== At3g53980 (thale cress) hypothetical protein, Arabidopsis thaliana ==

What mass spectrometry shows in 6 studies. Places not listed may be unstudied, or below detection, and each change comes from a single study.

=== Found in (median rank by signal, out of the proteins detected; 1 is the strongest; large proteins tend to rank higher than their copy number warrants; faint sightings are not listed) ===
* whole plant  #3600 of 5600 (2 studies, 3100 to 4100)

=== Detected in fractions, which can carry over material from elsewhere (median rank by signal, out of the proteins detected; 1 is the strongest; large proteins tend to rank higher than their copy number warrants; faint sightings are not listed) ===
* rosette, apoplast  #180 of 820 (1 study)
* leaf, apoplastic fluid  #250 of 1300 (1 study)

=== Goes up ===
* leaves of 28-day-old Arabidopsis thaliana plants; pNHP1 line vs wild type: 3.9-fold (n=3)
* leaves of 28-day-old Arabidopsis thaliana plants; pNHP2 line vs wild type: 2.7-fold (n=3)
* apoplastic cell wall-associated proteins extracted with CaCl2 from rosettes of Arabidopsis thaliana accession Col-0; cold acclimation vs non-acclimated: 2.8-fold (n=4)
* Arabidopsis thaliana Col-0 plants; nitrogen starvation vs control with nitrogen: 2.3-fold (n=4)
* Arabidopsis thaliana plants; nitrogen starvation vs control with nitrogen, in atg5 knockout: 1.8-fold (n=4)
* Arabidopsis thaliana plants; nitrogen starvation vs control with nitrogen, in atg7 knockout: 2.3-fold (n=4)
* Arabidopsis thaliana plants; nitrogen starvation vs control with nitrogen, in atg8 nine-gene mutant: 1.7-fold (n=4)

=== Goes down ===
* seedlings of Arabidopsis thaliana Col-0; 150 mM NaCl for 2 days vs untreated, in Col-0: 3.7-fold (n=3)
* Arabidopsis thaliana Col-0 plants; carbon starvation vs control with carbon: 3.8-fold (n=4)
* Arabidopsis thaliana plants; carbon starvation vs control with carbon, in atg7 knockout: 17-fold (n=4)